== Protein content of human SH-SY5Y neuroblastoma cells, CTR1 knockout and control cells pooled (1 to 275 of 9352) ==

Human SH-SY5Y neuroblastoma cells, a common model of neuronal cells, were profiled by whole-cell proteomics. The study compared cells lacking the high-affinity copper importer CTR1 (SLC31A1), which become copper deficient, with control cells. Here both kinds of cells are combined to show what these cells contain overall.

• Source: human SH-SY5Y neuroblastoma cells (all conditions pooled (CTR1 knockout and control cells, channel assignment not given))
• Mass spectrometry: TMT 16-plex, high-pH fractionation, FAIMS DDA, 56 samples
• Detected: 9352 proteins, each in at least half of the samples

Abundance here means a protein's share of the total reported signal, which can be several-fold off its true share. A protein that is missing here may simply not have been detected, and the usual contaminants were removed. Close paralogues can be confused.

1. DYNC1H1 Cytoplasmic dynein 1 heavy chain 1 [4300 ppm]
2. PRKDC DNA-dependent protein kinase catalytic subunit [3700 ppm]
3. HSPA8 Heat shock cognate 71 kDa protein [3600 ppm]
4. HSP90AB1 Heat shock protein HSP 90-beta [3000 ppm]
5. VIM Vimentin [2900 ppm]
6. FLNA Filamin-A [2900 ppm]
7. TUBA1A Tubulin alpha-1A chain [2900 ppm]
8. TUBB Tubulin beta chain [2900 ppm]
9. SPTAN1 Spectrin alpha chain, non-erythrocytic 1 [2700 ppm]
10. GAPDH Glyceraldehyde-3-phosphate dehydrogenase [2700 ppm]
11. ACTB Actin, cytoplasmic 1 [2600 ppm]
12. EEF2 Elongation factor 2 [2500 ppm]
13. MYH9 Myosin-9 [2400 ppm]
14. AHNAK Neuroblast differentiation-associated protein AHNAK [2300 ppm]
15. NCL Nucleolin [2200 ppm]
16. HNRNPA2B1 Heterogeneous nuclear ribonucleoproteins A2/B1 [2200 ppm]
17. HNRNPM Heterogeneous nuclear ribonucleoprotein M [2100 ppm]
18. H2BC12 Histone H2B type 1-K [2100 ppm]
19. HSP90B1 Endoplasmin [2100 ppm]
20. CLTC Clathrin heavy chain 1 [2100 ppm]
21. SPTBN1 Spectrin beta chain, non-erythrocytic 1 [2100 ppm]
22. PLEC Plectin [2100 ppm]
23. EEF1A1 Elongation factor 1-alpha 1 [2000 ppm]
24. HNRNPU Heterogeneous nuclear ribonucleoprotein U [2000 ppm]
25. FASN Fatty acid synthase [2000 ppm]
26. HSPD1 60 kDa heat shock protein, mitochondrial [2000 ppm]
27. PGK1 Phosphoglycerate kinase 1 [1900 ppm]
28. PKM Pyruvate kinase PKM [1800 ppm]
29. HSPA5 Endoplasmic reticulum chaperone BiP [1800 ppm]
30. HSP90AA1 Heat shock protein HSP 90-alpha [1800 ppm]
31. STIP1 Stress-induced-phosphoprotein 1 [1800 ppm]
32. MYH10 Myosin-10 [1800 ppm]
33. LRPPRC Leucine-rich PPR motif-containing protein, mitochondrial [1800 ppm]
34. YWHAE 14-3-3 protein epsilon [1700 ppm]
35. CCT8 T-complex protein 1 subunit theta [1700 ppm]
36. MAP1B Microtubule-associated protein 1B [1700 ppm]
37. TLN1 Talin-1 [1600 ppm]
38. CCT5 T-complex protein 1 subunit epsilon [1600 ppm]
39. HNRNPK Heterogeneous nuclear ribonucleoprotein K [1600 ppm]
40. NUMA1 Nuclear mitotic apparatus protein 1 [1600 ppm]
41. PRPF8 Pre-mRNA-processing-splicing factor 8 [1500 ppm]
42. PARP1 Poly [ADP-ribose] polymerase 1 [1500 ppm]
43. SNRNP200 U5 small nuclear ribonucleoprotein 200 kDa helicase [1500 ppm]
44. GCN1 Stalled ribosome sensor GCN1 [1500 ppm]
45. SYNE2 Nesprin-2 [1500 ppm]
46. UBA1 Ubiquitin-like modifier-activating enzyme 1 [1500 ppm]
47. DHX9 ATP-dependent RNA helicase A [1400 ppm]
48. LMNA Prelamin-A/C [1400 ppm]
49. P4HB Protein disulfide-isomerase [1400 ppm]
50. NPM1 Nucleophosmin [1300 ppm]
51. TPR Nucleoprotein TPR [1300 ppm]
52. HSPA9 Stress-70 protein, mitochondrial [1300 ppm]
53. CFL1 Cofilin-1 [1300 ppm]
54. EIF3A Eukaryotic translation initiation factor 3 subunit A [1300 ppm]
55. RPS3 Small ribosomal subunit protein uS3 [1300 ppm]
56. XRCC5 X-ray repair cross-complementing protein 5 [1300 ppm]
57. HSPA4 Heat shock 70 kDa protein 4 [1300 ppm]
58. VCP Transitional endoplasmic reticulum ATPase [1300 ppm]
59. TRIM28 Transcription intermediary factor 1-beta [1300 ppm]
60. ENO1 Alpha-enolase [1300 ppm]
61. VCL Vinculin [1200 ppm]
62. TOP2B DNA topoisomerase 2-beta [1200 ppm]
63. PPIA Peptidyl-prolyl cis-trans isomerase A [1200 ppm]
64. CHD4 Chromodomain-helicase-DNA-binding protein 4 [1200 ppm]
65. EPRS1 Bifunctional glutamate/proline--tRNA ligase [1200 ppm]
66. PABPC1 Polyadenylate-binding protein 1 [1200 ppm]
67. CCT3 T-complex protein 1 subunit gamma [1200 ppm]
68. HSPH1 Heat shock protein 105 kDa [1200 ppm]
69. PDIA4 Protein disulfide-isomerase A4 [1200 ppm]
70. DDX5 Probable ATP-dependent RNA helicase DDX5 [1200 ppm]
71. H1-4 Histone H1.4 [1200 ppm]
72. H2AX Histone H2AX [1200 ppm]
73. CAD Multifunctional protein CAD [1100 ppm]
74. CAND1 Cullin-associated NEDD8-dissociated protein 1 [1100 ppm]
75. CCT4 T-complex protein 1 subunit delta [1100 ppm]
76. H4C1 Histone H4 [1100 ppm]
77. SUPT16H FACT complex subunit SPT16 [1100 ppm]
78. PRDX1 Peroxiredoxin-1 [1100 ppm]
79. LMNB1 Lamin-B1 [1100 ppm]
80. ATP5F1A ATP synthase F(1) complex subunit alpha, mitochondrial [1100 ppm]
81. SLC25A6 ADP/ATP translocase 3 [1100 ppm]
82. LDHA L-lactate dehydrogenase A chain [1100 ppm]
83. ACLY ATP-citrate synthase [1100 ppm]
84. SMC1A Structural maintenance of chromosomes protein 1A [1100 ppm]
85. SFPQ Splicing factor, proline- and glutamine-rich [1100 ppm]
86. IQGAP1 Ras GTPase-activating-like protein IQGAP1 [1100 ppm]
87. MATR3 Matrin-3 [1100 ppm]
88. IARS1 Isoleucine--tRNA ligase, cytoplasmic [1100 ppm]
89. ANXA2 Annexin A2 [1100 ppm]
90. RANBP2 E3 SUMO-protein ligase RanBP2 [1100 ppm]
91. COPA Coatomer subunit alpha [1100 ppm]
92. HNRNPR Heterogeneous nuclear ribonucleoprotein R [1100 ppm]
93. RPS3A Small ribosomal subunit protein eS1 [1000 ppm]
94. GPI Glucose-6-phosphate isomerase [1000 ppm]
95. CKAP5 Cytoskeleton-associated protein 5 [1000 ppm]
96. HUWE1 E3 ubiquitin-protein ligase HUWE1 [1000 ppm]
97. CCT6A T-complex protein 1 subunit zeta [1000 ppm]
98. FSCN1 Fascin [1000 ppm]
99. GANAB Neutral alpha-glucosidase AB [1000 ppm]
100. RACK1 Small ribosomal subunit protein RACK1 [1000 ppm]
101. LARS1 Leucine--tRNA ligase, cytoplasmic [1000 ppm]
102. CALR Calreticulin [1000 ppm]
103. FKBP4 Peptidyl-prolyl cis-trans isomerase FKBP4 [1000 ppm]
104. RPS9 Small ribosomal subunit protein uS4 [990 ppm]
105. EZR Ezrin [990 ppm]
106. MYO1B Unconventional myosin-Ib [980 ppm]
107. PPIB Peptidyl-prolyl cis-trans isomerase B [980 ppm]
108. MTHFD1 C-1-tetrahydrofolate synthase, cytoplasmic [980 ppm]
109. SMARCA5 SWI/SNF-related matrix-associated actin-dependent regulator of chromatin subfamily A member 5 [980 ppm]
110. EIF4A1 Eukaryotic initiation factor 4A-I [980 ppm]
111. CCT2 T-complex protein 1 subunit beta [970 ppm]
112. HADHA Trifunctional enzyme subunit alpha, mitochondrial [960 ppm]
113. MACF1 Microtubule-actin cross-linking factor 1, isoforms 1/2/3/4/5 [960 ppm]
114. LDHB L-lactate dehydrogenase B chain [950 ppm]
115. ACTN4 Alpha-actinin-4 [940 ppm]
116. HSPA1B Heat shock 70 kDa protein 1B [940 ppm]
117. FLNB Filamin-B [940 ppm]
118. DDX3X ATP-dependent RNA helicase DDX3X [940 ppm]
119. MDH2 Malate dehydrogenase, mitochondrial [930 ppm]
120. CAP1 Adenylyl cyclase-associated protein 1 [930 ppm]
121. CSE1L Exportin-2 [930 ppm]
122. RPL4 Large ribosomal subunit protein uL4 [930 ppm]
123. NASP Nuclear autoantigenic sperm protein [920 ppm]
124. EIF4G1 Eukaryotic translation initiation factor 4 gamma 1 [920 ppm]
125. DST Dystonin [920 ppm]
126. CCT7 T-complex protein 1 subunit eta [920 ppm]
127. UBR4 E3 ubiquitin-protein ligase UBR4 [910 ppm]
128. NES Nestin [910 ppm]
129. SF3B1 Splicing factor 3B subunit 1 [910 ppm]
130. SND1 Staphylococcal nuclease domain-containing protein 1 [910 ppm]
131. IGF2R Cation-independent mannose-6-phosphate receptor [900 ppm]
132. NONO Non-POU domain-containing octamer-binding protein [890 ppm]
133. STMN1 Stathmin [880 ppm]
134. TCP1 T-complex protein 1 subunit alpha [880 ppm]
135. DDB1 DNA damage-binding protein 1 [870 ppm]
136. RBMX RNA-binding motif protein, X chromosome [870 ppm]
137. SF3B3 Splicing factor 3B subunit 3 [870 ppm]
138. ILF3 Interleukin enhancer-binding factor 3 [870 ppm]
139. CALM3 Calmodulin-3 [870 ppm]
140. TKT Transketolase [870 ppm]
141. KIF5B Kinesin-1 heavy chain [870 ppm]
142. DDX21 Nucleolar RNA helicase 2 [870 ppm]
143. RPS4X Small ribosomal subunit protein eS4, X isoform [860 ppm]
144. GTF2I General transcription factor II-I [860 ppm]
145. PSMD1 26S proteasome non-ATPase regulatory subunit 1 [860 ppm]
146. SMC3 Structural maintenance of chromosomes protein 3 [860 ppm]
147. ADAR Double-stranded RNA-specific adenosine deaminase [850 ppm]
148. PDIA3 Protein disulfide-isomerase A3 [850 ppm]
149. AHCY Adenosylhomocysteinase [850 ppm]
150. FERMT2 Fermitin family homolog 2 [850 ppm]
151. IMMT MICOS complex subunit MIC60 [850 ppm]
152. UCHL1 Ubiquitin carboxyl-terminal hydrolase isozyme L1 [850 ppm]
153. MAP4 Microtubule-associated protein 4 [840 ppm]
154. XRCC6 X-ray repair cross-complementing protein 6 [840 ppm]
155. ALDOA Fructose-bisphosphate aldolase A [840 ppm]
156. RAD50 DNA repair protein RAD50 [840 ppm]
157. HYOU1 Hypoxia up-regulated protein 1 [830 ppm]
158. MKI67 Proliferation marker protein Ki-67 [830 ppm]
159. KTN1 Kinectin [820 ppm]
160. TCOF1 Treacle protein [820 ppm]
161. PHB2 Prohibitin-2 [820 ppm]
162. RPS16 Small ribosomal subunit protein uS9 [810 ppm]
163. FUBP1 Far upstream element-binding protein 1 [810 ppm]
164. LMNB2 Lamin-B2 [810 ppm]
165. HNRNPL Heterogeneous nuclear ribonucleoprotein L [810 ppm]
166. NME2 Nucleoside diphosphate kinase B [810 ppm]
167. RPS19 Small ribosomal subunit protein eS19 [810 ppm]
168. PA2G4 Proliferation-associated protein 2G4 [810 ppm]
169. SSRP1 FACT complex subunit SSRP1 [800 ppm]
170. MDH1 Malate dehydrogenase, cytoplasmic [800 ppm]
171. KHSRP Far upstream element-binding protein 2 [800 ppm]
172. NAA15 N-alpha-acetyltransferase 15, NatA auxiliary subunit [790 ppm]
173. HK1 Hexokinase-1 [790 ppm]
174. RPS27A Ubiquitin-ribosomal protein eS31 fusion protein [790 ppm]
175. HDLBP Vigilin [780 ppm]
176. SMC2 Structural maintenance of chromosomes protein 2 [780 ppm]
177. TAGLN2 Transgelin-2 [780 ppm]
178. KPNB1 Importin subunit beta-1 [780 ppm]
179. XPO1 Exportin-1 [770 ppm]
180. USP9X Ubiquitin carboxyl-terminal hydrolase 9X [770 ppm]
181. DDX17 Probable ATP-dependent RNA helicase DDX17 [770 ppm]
182. ATP2A2 Sarcoplasmic/endoplasmic reticulum calcium ATPase 2 [770 ppm]
183. TARS1 Threonine--tRNA ligase 1, cytoplasmic [770 ppm]
184. TOP1 DNA topoisomerase 1 [760 ppm]
185. ATP5F1B ATP synthase F(1) complex subunit beta, mitochondrial [760 ppm]
186. RARS1 Arginine--tRNA ligase, cytoplasmic [760 ppm]
187. HSPE1 10 kDa heat shock protein, mitochondrial [760 ppm]
188. SEPTIN9 Septin-9 [750 ppm]
189. VARS1 Valine--tRNA ligase [750 ppm]
190. RPL3 Large ribosomal subunit protein uL3 [750 ppm]
191. TOMM70 Mitochondrial import receptor subunit TOM70 [740 ppm]
192. EIF3C Eukaryotic translation initiation factor 3 subunit C [740 ppm]
193. HNRNPH1 Heterogeneous nuclear ribonucleoprotein H [740 ppm]
194. RTL1 Retrotransposon-like protein 1 [730 ppm]
195. TPM4 Tropomyosin alpha-4 chain [730 ppm]
196. EFTUD2 116 kDa U5 small nuclear ribonucleoprotein component [730 ppm]
197. YARS1 Tyrosine--tRNA ligase, cytoplasmic [730 ppm]
198. RPS2 Small ribosomal subunit protein uS5 [720 ppm]
199. CANX Calnexin [720 ppm]
200. RPL7A Large ribosomal subunit protein eL8 [720 ppm]
201. PTBP1 Polypyrimidine tract-binding protein 1 [710 ppm]
202. PRPF6 Pre-mRNA-processing factor 6 [710 ppm]
203. HEATR1 HEAT repeat-containing protein 1 [710 ppm]
204. CCAR2 Cell cycle and apoptosis regulator protein 2 [710 ppm]
205. RPL7 Large ribosomal subunit protein uL30 [700 ppm]
206. PCBP1 Poly(rC)-binding protein 1 [700 ppm]
207. PFN1 Profilin-1 [700 ppm]
208. KARS1 Lysine--tRNA ligase [700 ppm]
209. CS Citrate synthase, mitochondrial [700 ppm]
210. NPEPPS Puromycin-sensitive aminopeptidase [700 ppm]
211. RPS11 Small ribosomal subunit protein uS17 [700 ppm]
212. PGD 6-phosphogluconate dehydrogenase, decarboxylating [690 ppm]
213. HNRNPC Heterogeneous nuclear ribonucleoproteins C1/C2 [690 ppm]
214. CENPF Centromere protein F [690 ppm]
215. PSMD2 26S proteasome non-ATPase regulatory subunit 2 [680 ppm]
216. NUP93 Nuclear pore complex protein Nup93 [680 ppm]
217. DHX30 ATP-dependent RNA helicase DHX30 [680 ppm]
218. PDS5B Sister chromatid cohesion protein PDS5 homolog B [670 ppm]
219. GLG1 Golgi apparatus protein 1 [670 ppm]
220. NOLC1 Nucleolar and coiled-body phosphoprotein 1 [670 ppm]
221. MCM2 DNA replication licensing factor MCM2 [670 ppm]
222. DDX1 ATP-dependent RNA helicase DDX1 [670 ppm]
223. TUFM Elongation factor Tu, mitochondrial [670 ppm]
224. NUDC Nuclear migration protein nudC [670 ppm]
225. GOT2 Aspartate aminotransferase, mitochondrial [670 ppm]
226. SSB Lupus La protein [660 ppm]
227. RUVBL2 RuvB-like 2 [660 ppm]
228. DDX46 Probable ATP-dependent RNA helicase DDX46 [660 ppm]
229. SMARCA4 SWI/SNF-related matrix-associated actin-dependent regulator of chromatin subfamily A member 4 [660 ppm]
230. SMCHD1 Structural maintenance of chromosomes flexible hinge domain-containing protein 1 [660 ppm]
231. SRRT Serrate RNA effector molecule homolog [650 ppm]
232. PHB1 Prohibitin 1 [650 ppm]
233. RPL13 Large ribosomal subunit protein eL13 [650 ppm]
234. UGGT1 UDP-glucose:glycoprotein glucosyltransferase 1 [650 ppm]
235. PDCD11 Protein RRP5 homolog [640 ppm]
236. PCNA Proliferating cell nuclear antigen [640 ppm]
237. PDCD6IP Programmed cell death 6-interacting protein [640 ppm]
238. CSDE1 Cold shock domain-containing protein E1 [640 ppm]
239. HNRNPD Heterogeneous nuclear ribonucleoprotein D0 [640 ppm]
240. COPB2 Coatomer subunit beta' [640 ppm]
241. PPP2R1A Serine/threonine-protein phosphatase 2A 65 kDa regulatory subunit A alpha isoform [640 ppm]
242. YWHAZ 14-3-3 protein zeta/delta [630 ppm]
243. DOCK7 Dedicator of cytokinesis protein 7 [630 ppm]
244. HSPB1 Heat shock protein beta-1 [630 ppm]
245. DPYSL3 Dihydropyrimidinase-related protein 3 [630 ppm]
246. SLC25A3 Solute carrier family 25 member 3 [630 ppm]
247. RPN1 Dolichyl-diphosphooligosaccharide--protein glycosyltransferase subunit 1 [630 ppm]
248. IPO5 Importin-5 [630 ppm]
249. GART Trifunctional purine biosynthetic protein adenosine-3 [630 ppm]
250. AHSA1 Activator of 90 kDa heat shock protein ATPase homolog 1 [630 ppm]
251. H3C1 Histone H3.1 [620 ppm]
252. PSMD3 26S proteasome non-ATPase regulatory subunit 3 [620 ppm]
253. GDI1 Rab GDP dissociation inhibitor alpha [620 ppm]
254. MCM6 DNA replication licensing factor MCM6 [620 ppm]
255. UPF1 Regulator of nonsense transcripts 1 [620 ppm]
256. MACROH2A1 Core histone macro-H2A.1 [620 ppm]
257. RPS18 Small ribosomal subunit protein uS13 [620 ppm]
258. EIF4G2 Eukaryotic translation initiation factor 4 gamma 2 [610 ppm]
259. TPM1 Tropomyosin alpha-1 chain [610 ppm]
260. DHX15 ATP-dependent RNA helicase DHX15 [610 ppm]
261. SF3B2 Splicing factor 3B subunit 2 [610 ppm]
262. MCM5 DNA replication licensing factor MCM5 [610 ppm]
263. HNRNPA1 Heterogeneous nuclear ribonucleoprotein A1 [610 ppm]
264. RPL6 Large ribosomal subunit protein eL6 [610 ppm]
265. MSH2 DNA mismatch repair protein Msh2 [600 ppm]
266. G6PD Glucose-6-phosphate 1-dehydrogenase [600 ppm]
267. TPI1 Triosephosphate isomerase [600 ppm]
268. HTATSF1 17S U2 SnRNP complex component HTATSF1 [600 ppm]
269. RPS13 Small ribosomal subunit protein uS15 [600 ppm]
270. TALDO1 Transaldolase [600 ppm]
271. PRDX6 Peroxiredoxin-6 [600 ppm]
272. MCM3 DNA replication licensing factor MCM3 [600 ppm]
273. TRAP1 Heat shock protein 75 kDa, mitochondrial [600 ppm]
274. AKR1B1 Aldo-keto reductase family 1 member B1 [600 ppm]
275. TPP2 Tripeptidyl-peptidase 2 [590 ppm]

The most abundant proteins are the usual workhorses of a cultured cell: cytoskeletal proteins (vimentin, tubulins, actin, spectrins, filamin), chaperones (HSC70, HSP90, BiP, the TCP-1 complex), glycolytic enzymes (GAPDH, PGK1, PKM) and RNA-binding proteins. Neuronal features include the microtubule-associated protein MAP1B. Because copper-deficient and control cells are pooled, these levels describe the cell line in general rather than either condition.